**Cecal bile acids in diet-induced obese male Wistar rats with and without antibiotics**

Male Wistar rats made obese on a free choice of chow and high-fat diet were either left untreated or given ampicillin, vancomycin, neomycin and metronidazole in their drinking water. Cecal bile acids were then measured with a targeted panel. Gut bacteria deconjugate taurine-linked bile acids and convert primary bile acids into secondary ones, so antibiotics shift this balance.

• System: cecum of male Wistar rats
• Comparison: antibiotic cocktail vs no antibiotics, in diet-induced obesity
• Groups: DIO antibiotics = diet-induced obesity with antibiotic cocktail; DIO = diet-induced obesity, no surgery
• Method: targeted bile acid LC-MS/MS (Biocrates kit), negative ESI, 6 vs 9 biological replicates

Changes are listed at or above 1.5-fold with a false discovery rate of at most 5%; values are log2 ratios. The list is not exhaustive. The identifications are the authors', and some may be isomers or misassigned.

Of 20 compounds compared, 5 were higher and 6 lower in “DIO antibiotics” than in “DIO”.

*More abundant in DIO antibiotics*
Metabolite	Log2 fold change	Same direction in
Taurocholic acid	+5.3	6/6
Tauromuricholic acid	+5.2	2/2
alpha-Muricholic acid	+3.7	6/6
Cholic acid	+2.8	6/6
Taurochenodeoxycholic acid	+2.3	6/6

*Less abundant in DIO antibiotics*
Name	Log2 fold change	Same direction in
Ursodeoxycholic acid	-9.6	5/5
Chenodeoxycholic acid	-7.5	6/6
Hyodeoxycholic acid	-4.4	6/6
Deoxycholic acid	-4.0	3/3
Lithocholic acid	-3.4	5/5
omega-Muricholic acid	-2.2	6/6

With antibiotics, conjugated primary bile acids (taurocholic, tauromuricholic and taurochenodeoxycholic acid) rise, as do cholic and alpha-muricholic acid. Microbially derived forms such as ursodeoxycholic, hyodeoxycholic, deoxycholic, lithocholic and omega-muricholic acid fall steeply. Chenodeoxycholic acid also drops sharply.